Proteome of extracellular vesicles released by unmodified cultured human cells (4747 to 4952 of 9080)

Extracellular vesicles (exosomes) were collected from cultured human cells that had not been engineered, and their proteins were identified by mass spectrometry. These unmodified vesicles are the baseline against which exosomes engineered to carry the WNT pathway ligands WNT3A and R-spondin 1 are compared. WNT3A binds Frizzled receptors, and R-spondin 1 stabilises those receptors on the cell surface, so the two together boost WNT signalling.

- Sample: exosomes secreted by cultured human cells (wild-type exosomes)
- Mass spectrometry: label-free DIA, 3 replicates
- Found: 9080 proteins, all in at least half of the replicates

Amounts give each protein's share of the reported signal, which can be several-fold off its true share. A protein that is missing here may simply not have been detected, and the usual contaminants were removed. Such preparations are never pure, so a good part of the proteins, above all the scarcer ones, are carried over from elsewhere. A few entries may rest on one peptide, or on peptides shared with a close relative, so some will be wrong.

gene	protein name	share (ppm)
NPC2	NPC intracellular cholesterol transporter 2	12
LIMD1	LIM domain-containing protein 1	12
NYNRIN	Protein NYNRIN	12
PGAM5	Serine/threonine-protein phosphatase PGAM5, mitochondrial	12
TAOK2	Serine/threonine-protein kinase TAO2	12
CPT2	Carnitine O-palmitoyltransferase 2, mitochondrial	12
POFUT2	GDP-fucose protein O-fucosyltransferase 2	12
CDK6	Cyclin-dependent kinase 6	12
RNF214	RING finger protein 214	12
MIS18A	Protein Mis18-alpha	12
PRPF18	Pre-mRNA-splicing factor 18	12
TRIM62	E3 ubiquitin-protein ligase TRIM62	12
RBM10	RNA-binding protein 10	12
ERCC3	General transcription and DNA repair factor IIH helicase/translocase subunit XPB	12
ADCY3	Adenylate cyclase type 3	11
CYB5B	Cytochrome b5 type B	11
ABT1	Activator of basal transcription 1	11
RBM12B	RNA-binding protein 12B	11
IFT22	Intraflagellar transport protein 22 homolog	11
PEX7	Peroxisomal targeting signal 2 receptor	11
CABIN1	Calcineurin-binding protein cabin-1	11
FLRT3	Leucine-rich repeat transmembrane protein FLRT3	11
RNF2	E3 ubiquitin-protein ligase RING2	11
NIPBL	Nipped-B-like protein	11
CEP76	Centrosomal protein of 76 kDa	11
ATP5PO	ATP synthase peripheral stalk subunit OSCP, mitochondrial	11
NTHL1	Endonuclease III-like protein 1	11
PLEKHM2	Pleckstrin homology domain-containing family M member 2	11
IAH1	Isoamyl acetate-hydrolyzing esterase 1 homolog	11
PCMTD2	Protein-L-isoaspartate O-methyltransferase domain-containing protein 2	11
GTF2H4	General transcription factor IIH subunit 4	11
PSD3	PH and SEC7 domain-containing protein 3	11
ATG4A	Cysteine protease ATG4A	11
RAB28	Ras-related protein Rab-28	11
NOTCH1	Neurogenic locus notch homolog protein 1	11
HMGB3	High mobility group protein B3	11
ADAMTS20	A disintegrin and metalloproteinase with thrombospondin motifs 20	11
NAT1	Arylamine N-acetyltransferase 1	11
YTHDF1	YTH domain-containing family protein 1	11
FAM162A	Protein FAM162A	11
FIP1L1	Pre-mRNA 3'-end-processing factor FIP1	11
NDRG4	Protein NDRG4	11
ARHGAP21	Rho GTPase-activating protein 21	11
AGO3	Protein argonaute-3	11
Mgu	Uroporphyrinogen-III synthase	11
PITPNA	Phosphatidylinositol transfer protein alpha isoform	11
CETP	Cholesteryl ester transfer protein	11
PCDH10	Protocadherin-10	11
CTSB	Cathepsin B	11
ASTE1	Single-strand DNA endonuclease ASTE1	11
ATP13A3	Polyamine-transporting ATPase 13A3	11
ELAVL2	ELAV-like protein 2	11
AP3S1	AP-3 complex subunit sigma-1	11
RAB12	Ras-related protein Rab-12	11
TUFM	Elongation factor Tu, mitochondrial	11
PREB	Guanine nucleotide-exchange factor SEC12	11
NHSL1	NHS-like protein 1	11
TNRC6B	Trinucleotide repeat-containing gene 6B protein	11
PPP3R1	Calcineurin subunit B type 1	11
MELK	Maternal embryonic leucine zipper kinase	11
GLTP	Glycolipid transfer protein	11
AKT1	RAC-alpha serine/threonine-protein kinase	11
KIAA0930	Uncharacterized protein KIAA0930	11
CDK8	Cyclin-dependent kinase 8	11
SMC5	Structural maintenance of chromosomes protein 5	11
UQCC3	Ubiquinol-cytochrome-c reductase complex assembly factor 3	11
PUM3	Pumilio homolog 3	11
COIL	Coilin	11
USP38	Ubiquitin carboxyl-terminal hydrolase 38	11
CELSR1	Cadherin EGF LAG seven-pass G-type receptor 1	11
ANGEL1	Protein angel homolog 1	11
ATP9A	Probable phospholipid-transporting ATPase IIA	11
GPBP1L1	Vasculin-like protein 1	11
FHL2	Four and a half LIM domains protein 2	11
MRPL11	Large ribosomal subunit protein uL11m	11
CRLF1	Cytokine receptor-like factor 1	11
AMOTL2	Angiomotin-like protein 2	11
COL4A6	Collagen alpha-6(IV) chain	11
LGR4	Leucine-rich repeat-containing G-protein coupled receptor 4	11
ZCRB1	Zinc finger CCHC-type and RNA-binding motif-containing protein 1	11
OAS3	2'-5'-oligoadenylate synthase 3	11
CPM	Carboxypeptidase M	11
HM13	Signal peptide peptidase	11
ILRUN	Protein ILRUN	11
TSPYL4	Testis-specific Y-encoded-like protein 4	11
PBX2	Pre-B-cell leukemia transcription factor 2	11
PLD2	Phospholipase D2	11
SH2B1	SH2B adapter protein 1	11
TEPSIN	AP-4 complex accessory subunit Tepsin	11
FAF2	FAS-associated factor 2	11
ARHGAP12	Rho GTPase-activating protein 12	11
CIC	Protein capicua homolog	11
NANP	N-acylneuraminate-9-phosphatase	11
CAST	Calpastatin	11
PFKFB4	6-phosphofructo-2-kinase/fructose-2,6-bisphosphatase 4	11
ST6GALNAC5	Alpha-N-acetylgalactosaminide alpha-2,6-sialyltransferase 5	11
IFI35	Interferon-induced 35 kDa protein	11
FLT3	Receptor-type tyrosine-protein kinase FLT3	11
GALNT12	Polypeptide N-acetylgalactosaminyltransferase 12	11
ACOT1	Acyl-coenzyme A thioesterase 1	11
MAP7	Ensconsin	11
PHF23	PHD finger protein 23	11
TRIM11	E3 ubiquitin-protein ligase TRIM11	11
EZH2	Histone-lysine N-methyltransferase EZH2	11
FBXL15	F-box/LRR-repeat protein 15	11
GOSR1	Golgi SNAP receptor complex member 1	11
ITSN1	Intersectin-1	11
TERF2	Telomeric repeat-binding factor 2	11
PHYKPL	5-phosphohydroxy-L-lysine phospho-lyase	11
SEPTIN5	Septin-5	11
YY1	Transcriptional repressor protein YY1	11
NPRL3	GATOR1 complex protein NPRL3	11
XYLT1	Xylosyltransferase 1	11
XPC	DNA repair protein complementing XP-C cells	11
EEF1AKMT1	EEF1A lysine methyltransferase 1	11
POMK	Protein O-mannose kinase	11
CHEK1	Serine/threonine-protein kinase Chk1	11
SSH2	Protein phosphatase Slingshot homolog 2	11
C12orf57	Protein C10	11
ASNSD1	Asparagine synthetase domain-containing protein 1	11
TAF6L	TAF6-like RNA polymerase II p300/CBP-associated factor-associated factor 65 kDa subunit 6L	11
CDKN2AIP	CDKN2A-interacting protein	11
DGKH	Diacylglycerol kinase eta	11
PDLIM4	PDZ and LIM domain protein 4	11
RNF10	E3 ubiquitin-protein ligase RNF10	11
PAXIP1	PAX-interacting protein 1	11
UBL5	Ubiquitin-like protein 5	11
RAD17	Cell cycle checkpoint protein RAD17	11
SYNE2	Nesprin-2	11
VPS39	Vam6/Vps39-like protein	11
HAGH	Hydroxyacylglutathione hydrolase, mitochondrial	11
DOHH	Deoxyhypusine hydroxylase	11
GPR107	Protein GPR107	11
PPP2R3C	Serine/threonine-protein phosphatase 2A regulatory subunit B'' subunit gamma	11
CPOX	Oxygen-dependent coproporphyrinogen-III oxidase, mitochondrial	11
LIPG	Endothelial lipase	11
ARHGAP8	Rho GTPase-activating protein 8	11
SYP	Synaptophysin	11
MARK1	Serine/threonine-protein kinase MARK1	11
ZWINT	Outer kinetochore KNL1 complex subunit ZWINT	11
ABTB3	Ankyrin repeat- and BTB/POZ domain-containing protein 3	11
POLR3GL	DNA-directed RNA polymerase III subunit RPC7-like	11
NPHP1	Nephrocystin-1	11
OSTM1	Osteopetrosis-associated transmembrane protein 1	11
ACSS2	Acetyl-coenzyme A synthetase, cytoplasmic	11
IPP	Actin-binding protein IPP	11
DSE	Dermatan-sulfate epimerase	11
ATG4C	Cysteine protease ATG4C	11
DMD	Dystrophin	11
PHLDA3	Pleckstrin homology-like domain family A member 3	11
SCOC	Short coiled-coil protein	11
DCUN1D3	DCN1-like protein 3	11
OS9	Protein OS-9	11
PTRHD1	Putative peptidyl-tRNA hydrolase PTRHD1	11
HDAC4	Histone deacetylase 4	11
RASAL2	Ras GTPase-activating protein nGAP	11
TRIM14	Tripartite motif-containing protein 14	11
DPH6	Diphthine--ammonia ligase	11
ITPA	Inosine triphosphate pyrophosphatase	11
GMPR	GMP reductase 1	11
FERMT1	Fermitin family homolog 1	11
STX2	Syntaxin-2	11
PRMT6	Protein arginine N-methyltransferase 6	11
CIBAR1	CBY1-interacting BAR domain-containing protein 1	11
PLCE1	1-phosphatidylinositol 4,5-bisphosphate phosphodiesterase epsilon-1	11
LPCAT1	Lysophosphatidylcholine acyltransferase 1	11
OIP5	Protein Mis18-beta	11
TES	Testin	11
ZC3H4	Zinc finger CCCH domain-containing protein 4	11
AGPAT4	1-acyl-sn-glycerol-3-phosphate acyltransferase delta	11
NAP1L3	Nucleosome assembly protein 1-like 3	11
NCK2	Cytoplasmic protein NCK2	11
TGFBR3	Transforming growth factor beta receptor type 3	11
RAB32	Ras-related protein Rab-32	11
KBTBD11	Kelch repeat and BTB domain-containing protein 11	11
DDX27	Probable ATP-dependent RNA helicase DDX27	11
PIP4P1	Type 1 phosphatidylinositol 4,5-bisphosphate 4-phosphatase	11
MGAT4A	Alpha-1,3-mannosyl-glycoprotein 4-beta-N-acetylglucosaminyltransferase A	11
CARHSP1	Calcium-regulated heat-stable protein 1	11
SULT2A1	Sulfotransferase 2A1	11
ATP6V1D	V-type proton ATPase subunit D	11
RABEPK	Rab9 effector protein with kelch motifs	11
NGEF	Ephexin-1	11
EHD2	EH domain-containing protein 2	11
MRPS28	Small ribosomal subunit protein bS1m	11
JAM2	Junctional adhesion molecule B	11
RIC1	Guanine nucleotide exchange factor subunit RIC1	11
MON1B	Vacuolar fusion protein MON1 homolog B	11
ICAM4	Intercellular adhesion molecule 4	11
MICA	MHC class I polypeptide-related sequence A	11
PROS1	Vitamin K-dependent protein S	11
DLAT	Dihydrolipoyllysine-residue acetyltransferase component of pyruvate dehydrogenase complex, mitochondrial	11
ALDH5A1	Succinate-semialdehyde dehydrogenase, mitochondrial	10
COX6C	Cytochrome c oxidase subunit 6C	10
C1orf226	Uncharacterized protein C1orf226	10
CALU	Calumenin	10
GDF15	Growth/differentiation factor 15	10
VWA5A	von Willebrand factor A domain-containing protein 5A	10
RNASEL	2-5A-dependent ribonuclease	10
NEIL3	Endonuclease 8-like 3	10
GPD2	Glycerol-3-phosphate dehydrogenase, mitochondrial	10
ZRANB2	Zinc finger Ran-binding domain-containing protein 2	10
CENPH	Centromere protein H	10
BMP3	Bone morphogenetic protein 3	10
LRP4	Low-density lipoprotein receptor-related protein 4	10
B3GALT1	Beta-1,3-galactosyltransferase 1	10